## 30S ribosomal protein S1 (rpsA) in Cupriavidus metallidurans

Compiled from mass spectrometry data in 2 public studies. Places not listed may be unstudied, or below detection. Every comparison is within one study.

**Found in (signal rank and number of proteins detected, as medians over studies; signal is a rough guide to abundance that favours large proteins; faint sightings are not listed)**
• cultured cells; #33 of 1900 (2 studies, 7 to 59)

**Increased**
• copper ions (3 days) vs untreated — Cupriavidus metallidurans CH34 cells in mineral water — 2.9-fold (n=3)
• copper ions (4 days) vs untreated — Cupriavidus metallidurans CH34 cells in mineral water — 3.4-fold (n=3)